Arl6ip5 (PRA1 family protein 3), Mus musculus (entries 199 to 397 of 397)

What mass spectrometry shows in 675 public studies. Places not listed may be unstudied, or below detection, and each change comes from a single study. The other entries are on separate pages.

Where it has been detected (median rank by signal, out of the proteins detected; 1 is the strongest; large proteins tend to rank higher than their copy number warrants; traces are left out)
cortico-hippocampal neurons	rank 1500 of 3800 (1 study)
MPC3 cells	rank 1200 of 2500 (1 study)
hepatocytes	rank 2000 of 6600 (3 studies, 1400 to 3400)
embryonic stem cells	rank 1800 of 5300 (14 studies, middle half 1500 to 3100)
CT26 cells	rank 1100 of 2100 (1 study)
pancreatic ductal adenocarcinoma xenograft (Homo sapiens with Mus musculus)	rank 1300 of 2800 (1 study)
lung neutrophils	rank 1600 of 4000 (2 studies, 880 to 2200)
Hoxb8-FL cells	rank 1300 of 2600 (1 study)
primary hepatocytes	rank 1800 of 4900 (2 studies, 1000 to 2500)
TtT/GF cells	rank 1100 of 2000 (1 study)
Th2 cells	rank 2200 of 7200 (2 studies, 820 to 3500)
liver	rank 1900 of 5300 (58 studies, middle half 1600 to 2400)
spinal cord neural stem cells	rank 1900 of 5400 (1 study)
cortical cultures	rank 1700 of 4200 (1 study)
olfactory bulb	rank 1400 of 2800 (1 study)
alveolar type 2 cells	rank 1600 of 3700 (1 study)
ovary	rank 2200 of 6900 (2 studies, 1800 to 2600)
forepaw	rank 1600 of 3500 (1 study)
mesangial cells	rank 1600 of 3500 (1 study)
epididymal white adipose tissue	rank 2000 of 5500 (4 studies, 940 to 2800)
neuroblastoma tumor	rank 2500 of 8200 (2 studies, 1500 to 3500)
cortical astrocytes	rank 1700 of 3900 (2 studies, 770 to 2700)
lung tumor	rank 2000 of 5000 (2 studies, 1700 to 2200)
neural stem cells	rank 2200 of 6500 (2 studies, 1700 to 2800)
cortical cultures (Mus musculus with Human alphaherpesvirus 1)	rank 1800 of 4100 (1 study)
jejunum	rank 2100 of 5400 (3 studies, 1100 to 3700)
kidney	rank 2000 of 5200 (18 studies, middle half 1400 to 2600)
thalamus	rank 2700 of 8800 (1 study)
kidney (Mus musculus with Mouse kidney parvovirus)	rank 1300 of 2100 (1 study)
iKras PDAC cells	rank 2000 of 5100 (1 study)
tail tendon	rank 1400 of 2300 (1 study)
3T3-L1 adipocytes	rank 1600 of 3000 (1 study)
cecum	rank 1900 of 4200 (1 study)
pancreatic cancer organoids	rank 2100 of 5100 (1 study)
reticulocytes	rank 1300 of 2000 (1 study)
colon epithelium (Mus musculus with Citrobacter rodentium)	rank 2400 of 6300 (1 study)
spinal cord stem cell cultures	rank 2100 of 4900 (1 study)
osteoclasts	rank 1700 of 3400 (1 study)
Ba/F3 cells	rank 2200 of 5300 (2 studies, 2000 to 2500)
synovial fluid cells	rank 1700 of 3100 (1 study)
pancreatic epithelial cells	rank 2300 of 5400 (1 study)
N9 microglia	rank 2500 of 6300 (1 study)
pluripotent stem cells	rank 2600 of 7000 (1 study)
bone marrow pro/pre-B cells	rank 2000 of 4200 (1 study)
lens	rank 1800 of 3100 (2 studies, 1700 to 1900)
back skin	rank 2000 of 3600 (1 study)
cancer-associated fibroblasts	rank 2400 of 5500 (1 study)
neocortex	rank 2400 of 5100 (1 study)
activated splenocytes	rank 2400 of 5000 (1 study)
MH22a cells	rank 2700 of 6300 (1 study)
embryo head	rank 2900 of 7400 (1 study)
sperm	rank 2300 of 4600 (2 studies, 2100 to 2600)
testis	rank 3200 of 7800 (4 studies, 2700 to 4500)
blood basophils	rank 2200 of 3700 (1 study)
blood progenitor cells	rank 3300 of 8300 (1 study)
B16 cells	rank 2800 of 5600 (1 study)
somites	rank 3200 of 7500 (1 study)
spermatogonia	rank 3200 of 7300 (1 study)
anterior presomitic mesoderm	rank 3300 of 7500 (1 study)
posterior presomitic mesoderm	rank 3400 of 7400 (1 study)
gastruloids	rank 2800 of 5000 (1 study)
ventral tegmental area	rank 2200 of 3200 (1 study)
MutuDC cells	rank 3200 of 6400 (1 study)
liver sinusoidal endothelial cells	rank 3300 of 6500 (1 study)
fetal liver HSPCs	rank 2500 of 3800 (1 study)
AML cells	rank 3100 of 5600 (1 study)
LLC cells	rank 3100 of 5500 (1 study)
liver endothelial cells	rank 2700 of 4100 (1 study)
embryo	rank 3500 of 5700 (1 study)
B16-F10 cells	rank 4000 of 7400 (1 study)
round spermatids	rank 3700 of 6100 (2 studies, 3600 to 3900)
E0771 cells	rank 3900 of 6000 (1 study)
NSC-34 cells	rank 4200 of 6300 (1 study)
hippocampal graft (Homo sapiens with Mus musculus)	rank 4700 of 7600 (1 study)
ML-1 cells	rank 4600 of 7100 (1 study)

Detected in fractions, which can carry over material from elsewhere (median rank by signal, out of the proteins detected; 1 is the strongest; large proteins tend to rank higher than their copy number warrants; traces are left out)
brain microvessels, microvascular fragments	rank 85 of 9100 (1 study)
bone marrow, membranes	rank 120 of 8500 (1 study)
skeletal muscle, soluble fraction	rank 150 of 3100 (1 study)
cortical neuron neurites, neurites	rank 210 of 4500 (1 study)
brain, extracellular vesicles	rank 240 of 3700 (1 study)
cortical neuron soma, soma	rank 310 of 5800 (1 study)
small intestinal epithelial cells, membranes	rank 330 of 6400 (1 study)
hepatic stellate cells, membranes	rank 360 of 3900 (1 study)
C2C12 cells, cytoplasm	rank 550 of 6900 (1 study)
tail tendon, high salt/SDS extract	rank 230 of 1100 (1 study)
mesothelial cells, membranes	rank 600 of 6000 (1 study)
splenic dendritic cells, intracellular compartment	rank 360 of 1500 (1 study)
tail tendon, soluble fraction	rank 510 of 2600 (1 study)
Neuro-2a cells, soluble fraction	rank 360 of 1300 (1 study)
splenic dendritic cells, plasma membrane	rank 380 of 1400 (1 study)
dental epithelium, nucleus	rank 460 of 2000 (1 study)
small intestinal epithelial cells, cytosol	rank 780 of 4900 (1 study)
gonadal white adipocytes, culture medium	rank 920 of 6900 (1 study)
hippocampus, synaptosomes	rank 720 of 4000 (4 studies, 610 to 990)
embryonic fibroblasts, membranes	rank 700 of 3700 (1 study)
cerebral cortex, synaptosomes	rank 1000 of 8100 (1 study)
brain, synaptoneurosomes	rank 860 of 4300 (1 study)
J774 macrophages, light membranes	rank 730 of 3100 (1 study)
inferior colliculus, synaptosome-enriched P2 fraction	rank 910 of 4700 (1 study)
T-cell blasts, exosomes	rank 740 of 3100 (1 study)
gastrocnemius muscle, soluble fraction	rank 880 of 4300 (1 study)
embryonic stem cells, nucleus	rank 1100 of 6700 (1 study)
brain and spinal cord, myelin	rank 950 of 4400 (1 study)
frontal cortex, synaptosomes	rank 840 of 3100 (1 study)
heart, membranes	rank 940 of 3800 (2 studies, 620 to 1200)
cerebral cortex, synaptoneurosomes	rank 1500 of 8600 (1 study)
hippocampus, cytosol	rank 1400 of 7800 (1 study)
cerebral cortex, cytosol	rank 1600 of 8200 (1 study)
primary myoblasts, cytoplasm	rank 1100 of 3800 (1 study)
striatum, synaptosomes	rank 1600 of 7800 (1 study)
brown adipose tissue, mitochondria	rank 1300 of 4300 (1 study)
bone marrow, cytoplasm	rank 1800 of 8000 (1 study)

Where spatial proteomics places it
endoplasmic reticulum	cortical neurons, primary neurons
endoplasmic reticulum and golgi apparatus	E14TG2a cells

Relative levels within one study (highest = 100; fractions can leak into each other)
glomerular endothelial cells 100, podocytes 49, mesangial cells 28
lung 100, spleen 68, thymus 39, kidney 35
cultured microglia 100, microglia 53, BV-2 cells 29
brain 100, liver 41, kidney 40
fractions of neural stem cells: nucleus 100, whole 67, cytosol 18
fractions of 4T1 cells: 2800 g pellet 100, large extracellular vesicles 25, blebbisomes 23, small extracellular vesicles 7, down to motile vesicles 1

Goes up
adipocyte-derived extracellular vesicles from epididymal white adipose tissue of male C57BL/6J mice, isolated by size-exclusion chromatography; obese vs lean mice, SEC-isolated AdEVs: quantified only in obese SEC (n=4)
membrane fraction of bone marrow cells from INR leukemic mice co-cultured with bone marrow endothelial cells; Compound 27 Elovl1 inhibitor (7 days) vs vehicle: 1.5-fold (n=3)
mouse embryonic fibroblasts and early iPSC colonies during reprogramming with Yamanaka factors; CYLD-deficient vs wild-type, day 3 of reprogramming: 1.8-fold (n=3)
mouse embryonic fibroblasts and early iPSC colonies during reprogramming with Yamanaka factors; CYLD-deficient vs wild-type, day 4 of reprogramming: 2-fold (n=3)
mouse E14Tg2a embryonic stem cells; 2iL to serum/LIF for 1 day vs 2iL: 2.1-fold (n=3)
mouse E14Tg2a embryonic stem cells; 2iL to serum/LIF for 3 days vs 2iL: 1.8-fold (n=3)
mouse E14Tg2a embryonic stem cells; 2iL to serum/LIF for 7 days vs 2iL: 2-fold (n=3)
epididymal visceral white adipose tissue of mice; 8 weeks high-fat diet vs 8 weeks regular chow: 2-fold (n=5)
epididymal visceral white adipose tissue of mice; 4 weeks high-fat diet then 4 weeks chow vs 8 weeks regular chow: 1.9-fold (n=5)
hearts of mice; Rbm20-R636Q homozygous (DCM) vs wild type, both given PBS: 1.3-fold (n=4)
neutrophils differentiated from mouse Hoxb8 cells for 4 days vs mouse Hoxb8 cell-derived progenitors, before differentiation; day 4 neutrophils vs day 0 progenitors, control cells: 1.6-fold (n=3)
cultured mouse keratinocytes co-cultured with dermal fibroblasts; Foxn1 overexpression vs GFP control, both in normoxia: 1.6-fold
kidney of adult mice; unilateral ureteral obstruction vs sham operation: 4.1-fold (n=5)
leukemia stem cell-enriched GFP+Kit+ bone marrow cells from mice transplanted with LSK cells transduced with an oncogene; AML1-ETO-driven vs MLL-AF9-driven leukemia: 2.3-fold (n=4)
mitochondria isolated from liver of adult C3H/HeJ mice; DEN-induced tumor vs saline-treated liver: 3-fold (n=8)
mitochondria isolated from liver of adult C3H/HeJ mice; DEN-induced tumor vs nontumor tissue of DEN-treated mice: 3.1-fold (n=9)
liver of C57BL/6N-background mice; Apc/Smad4 intestinal cancer cachexia vs wild-type littermates, males: 1.3-fold (n=2)
livers of adult female mice after 24 h fasting; hepatocyte Tsc1 knockout with RagA GTP vs wild type: 1.6-fold (n=4)
cytoplasmic fraction of livers from 3-month-old C57BL/6 mice; hepatocyte-specific Atg7 knockout vs control: 9.8-fold
cytoplasmic fraction of livers from 3-month-old C57BL/6 mice; hepatocyte Atg7 knockout with p62 S351A vs control: 3.9-fold
cytoplasmic fraction of livers from 3-month-old C57BL/6 mice; hepatocyte Atg7 knockout with p62 T352A vs control: 1.8-fold
lung tissue of mice; bleomycin vs saline, in Vcan heterozygous mice: 1.7-fold (n=3)
mouse embryonic fibroblast (MEF) cells; osmotic stress (sucrose 450 mosm/L, 24 h) vs control medium, both mock transfected: 1.8-fold (n=5)
mouse embryonic fibroblast (MEF) cells; osmotic stress (sucrose 450 mosm/L, 24 h) vs control medium, both Bpgm knockdown: 1.6-fold (n=5)
neocortex lysate of CD-1 mice; E15.5 vs E14: 3.4-fold (n=3)
mouse NIH/3T3 fibroblasts; cycloheximide vs control: 1.5-fold (n=4)
islets of Langerhans from young adult mice; beta-cell Atg7 knockout vs littermate control: 1.9-fold (n=3)
primary myoblasts isolated from mouse gastrocnemius muscle and expanded in culture; ERK inhibitor (24 h) vs DMSO: 3.1-fold (n=3)
laser-microdissected type IIa fibers of soleus and tibialis anterior muscle from mice; homozygous R349P desmin knock-in vs wild type, type IIa fibers: 3.9-fold (n=3)
sorted male germ cells from mouse testis; zygotene vs leptotene spermatocytes: 2.2-fold (n=3)
testes of adult mice; Mov10l1 conditional knockout vs littermate control: 1.7-fold (n=5)
testis of six-week-old male C57 mice; NHWD870 (4 mg/kg, 3 weeks) vs untreated: 1.5-fold (n=3)
tibialis anterior muscle of adult C57BL/6 mice electroporated with plasmid; MuRF1 overexpression vs empty vector control: 1.5-fold (n=4)

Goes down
secreted proteins in concentrated culture supernatant of mouse 9091 pancreatic cancer cells; trametinib plus nintedanib (3 days) vs untreated: 2.9-fold (n=3)
secreted proteins in concentrated culture supernatant of mouse 9091 pancreatic cancer cells; trametinib plus nintedanib (7 days) vs untreated: 1.8-fold (n=3)
anti-CD3-activated CD8 T cells from spleens of OT-I/Cas9 mice, expanded in culture; Tmed10 knockout vs non-targeting control sgRNA: 2-fold (n=6)
CD8+ T cells from wild-type mice; CD3/CD28 stimulation for 48 h vs not stimulated, Foxk1 knockout: 3.6-fold (n=4)
mouse CCE embryonic stem cells; wild-type LSD1 rescue vs Lsd1 knockout: 1.4-fold (n=4)
epiblast-like cells differentiated for 48 h from mouse J1 embryonic stem cells vs naive mouse J1 embryonic stem cells cultured in 2i/LIF; epiblast-like cells (48 h differentiation) vs naive embryonic stem cells, both wild type: 2.4-fold (n=3)
mouse embryonic stem cell-derived gastruloids; 48 h vs 0 h: 2.8-fold (n=3)
mouse embryonic stem cell-derived gastruloids; 72 h vs 0 h: 2.5-fold (n=3)
mouse embryonic stem cell-derived gastruloids; 96 h vs 0 h: 1.6-fold (n=3)
mouse embryonic stem cell-derived gastruloids; 120 h vs 0 h: 2-fold (n=3)
immortalized bone-marrow-derived macrophages from mice; Pam3CSK4 priming then transfected Kdo2-lipid A vs untreated: 3.7-fold (n=3)
immortalized bone-marrow-derived macrophages from mice; Pam3CSK4 priming then transfected lipid IVa vs untreated: 3.1-fold (n=3)
cytoplasmic fraction of livers from 3-month-old C57BL/6 mice; p62 S351A knock-in vs p62 wild type, both with hepatocyte Atg7 knockout: 2.5-fold
cytoplasmic fraction of livers from 3-month-old C57BL/6 mice; p62 T352A knock-in vs p62 wild type, both with hepatocyte Atg7 knockout: 6.1-fold
superior mesenteric artery of 14-week-old mice; smooth muscle-specific LRP1 knockout vs wild type: 4.8-fold (n=4)
tears of adult male mice; corneal abrasion (18 h) vs basal, in Pax6+/- mutant mice: 1.8-fold (n=5)

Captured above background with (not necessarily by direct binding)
streptavidin pull-downs of biotinylated proteins from isolated cortical blood vessels of adult mice with astrocyte-specific AAV expression; astrocyte TurboID endfoot pull-down vs tdTomato control pull-down, both PBS-injected: 3.2-fold (n=3)
streptavidin pull-downs of biotinylated proteins from isolated cortical blood vessels of adult mice with astrocyte-specific AAV expression; astrocyte TurboID endfoot pull-down vs tdTomato control pull-down, both LPS-injected: 5.6-fold (n=3)
RNA-bound peptides from brain cells of 12-week-old wild-type and R6/2 Huntington's disease model mice; UV cross-linked vs non-cross-linked, wild type: 51-fold (n=5)
Strep-Tactin pull-downs from short-term expanded primary CD4+ T cells of mice; CD5-OST pull-down vs wild-type control pull-down, not stimulated: 3.4-fold (n=3)
Strep-Tactin pull-downs from short-term expanded primary CD4+ T cells of mice; CD5-OST pull-down vs wild-type control pull-down, anti-CD3 and anti-CD4 stimulation for 30 s: 3.5-fold (n=3)
phagosome lumen proximity-labeling pull-downs from immortalized mouse bone marrow-derived macrophages; HRP-coated E. coli phagosome labeling vs unlabeled E. coli control: quantified only in HRP E. coli (n=3)
acyl-biotin exchange pull-downs from immortalized mouse bone marrow-derived macrophages; hydroxylamine-treated vs no-hydroxylamine control, untreated cells: quantified only in untreated HA+ (n=3)
acyl-biotin exchange pull-downs from immortalized mouse bone marrow-derived macrophages; hydroxylamine-treated vs no-hydroxylamine control, LPS-stimulated cells: quantified only in LPS HA+ (n=3)
sciatic nerve axoplasm of mice, pulled down with biotinylated RNA; B2 SINE 5' fragment RNA pull-down vs biotin-only pull-down: 4.6-fold (n=3)
sciatic nerve axoplasm of mice, pulled down with biotinylated RNA; B2 SINE 3' fragment RNA pull-down vs biotin-only pull-down: 3.5-fold (n=3)

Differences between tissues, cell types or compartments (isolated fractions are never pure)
extracellular vesicles from mouse 4T1 breast cancer cells; MoVes vs small EVs: 4-fold lower (n=3)
extracellular vesicles from mouse 4T1 breast cancer cells; MoVes vs large EVs: 18-fold lower (n=3)
Mus musculus; brain capillary fraction vs whole brain lysate: 2.4-fold higher (n=4)
Mus musculus; isolated brain endothelial cells vs full brain tissue: 2.1-fold higher (n=4)
Mus musculus; kidney vs brain: 2.5-fold lower (n=2)
Mus musculus; liver vs brain: 2.5-fold lower (n=2)
Mus musculus; lung vs kidney: 2.5-fold higher (n=3)
Mus musculus membranes; lung vs liver: 10-fold higher (n=3)
Mus musculus nuclear extract; lung vs liver, ZT7: 2.8-fold higher (n=3)
Mus musculus nuclear extract; lung vs liver, ZT10: 4.9-fold higher (n=3)
Mus musculus; mesangial cells vs endothelial cells: 3.4-fold lower (n=5)
mouse neural stem cells; nucleus vs cytosol: 5.1-fold higher (n=4)
Mus musculus; sorted mast cells vs total peritoneal exudate cells: 2-fold higher (n=6)
Mus musculus; podocytes vs endothelial cells: 2.1-fold lower (n=5)
heart tissue of mice; right atrium vs right ventricle: 1.7-fold higher (n=3)
myosin-heavy-chain-immunolabeled, laser-microdissected skeletal muscle fibers from soleus and tibialis anterior of wild-type mice; type IIb vs type I fibers: 1.5-fold lower (n=15)
myosin-heavy-chain-immunolabeled, laser-microdissected skeletal muscle fibers from soleus and tibialis anterior of wild-type mice; type IIx vs type I fibers: 1.9-fold lower (n=13)
Mus musculus T-cell blasts; exosomes vs parental cell lysate: 3.7-fold higher (n=3)
soleus muscle of mice, dissected into parts; tendon vs muscle-tendon junction: 1.8-fold lower (n=4)
Mus musculus; thymus vs spleen: 2-fold lower (n=3)